Metabolites identified in mouse ileum

Mice were injected intraperitoneally once with ampicillin, vancomycin or saline and were dissected one or six days later. Ileum sections were taken without flushing the lumen, extracted in methanol and profiled by positive-mode LC-MS/MS. All treatments and time points are pooled.

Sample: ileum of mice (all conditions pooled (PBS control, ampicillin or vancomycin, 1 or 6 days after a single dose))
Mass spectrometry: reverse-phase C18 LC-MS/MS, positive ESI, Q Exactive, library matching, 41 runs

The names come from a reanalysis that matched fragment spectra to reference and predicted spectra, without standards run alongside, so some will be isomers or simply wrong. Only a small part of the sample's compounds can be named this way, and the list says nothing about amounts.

Glycerophosphocholine  found in 40 of 41 runs
Pantothenic acid  found in 22 of 41 runs
Cystine  found in 21 of 41 runs
N6-Succinyladenosine  found in 19 of 41 runs
Serylphenylalanine  found in 17 of 41 runs
Spermine  found in 17 of 41 runs
Phosphocholine  found in 16 of 41 runs
Asp-Phe  found in 15 of 41 runs
Diferuloylputrescine  found in 14 of 41 runs
Glycyl-phenylalanine  found in 14 of 41 runs
Cholic acid  found in 12 of 41 runs
Ergothioneine  found in 12 of 41 runs
Thr-Phe  found in 10 of 41 runs
Lumichrome  found in 9 of 41 runs
gamma-Glutamylmethionine  found in 8 of 41 runs
Methionine  found in 8 of 41 runs
Riboflavin  found in 7 of 41 runs
Feruloylputrescine  found in 6 of 41 runs
Glu-Tyr  found in 6 of 41 runs
Argininosuccinic acid  found in 5 of 41 runs
Kynurenine  found in 5 of 41 runs
Pro-Val  found in 5 of 41 runs
Valylphenylalanine  found in 5 of 41 runs
Adenosine  found in 4 of 41 runs
Met-Phe  found in 4 of 41 runs
Sinapic acid  found in 4 of 41 runs
Uric acid  found in 4 of 41 runs
Tryptophan  found in 3 of 41 runs
Tyrosine  found in 3 of 41 runs

Cholic acid, a primary bile acid, is present at this site, where most bile acids are reabsorbed. Phenylalanine-containing dipeptides, cystine, spermine and pantothenate are also frequent. Feruloylputrescine, diferuloylputrescine and sinapic acid are plant-derived and most likely come from the diet.